# Amuc_0543 (Tetratricopeptide repeat protein), Akkermansia muciniphila

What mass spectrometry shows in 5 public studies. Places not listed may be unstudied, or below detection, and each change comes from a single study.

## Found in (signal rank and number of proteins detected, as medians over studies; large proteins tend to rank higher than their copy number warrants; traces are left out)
• cultured cells	#190 of 710 (3 studies, 62 to 220)
• feces (Mus musculus with Bacteroides caecimuris with Akkermansia muciniphila)	#1800 of 3900 (1 study)

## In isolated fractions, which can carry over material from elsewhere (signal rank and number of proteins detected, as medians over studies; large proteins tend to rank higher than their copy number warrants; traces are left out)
• cultured cells, extracellular vesicles	#94 of 1200 (1 study)
• cultured cells, EV-free supernatant	#190 of 1000 (1 study)

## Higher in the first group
• feces of gnotobiotic mice colonized with Bacteroides caecimuris; added Akkermansia muciniphila vs Bacteroides caecimuris alone, in control mice: quantified only in wild type, +Akkermansia (n=6)
• feces of gnotobiotic mice colonized with Bacteroides caecimuris; added Akkermansia muciniphila vs Bacteroides caecimuris alone, in Hsp60-deleted mice: quantified only in Hsp60 deletion, +Akkermansia (n=6)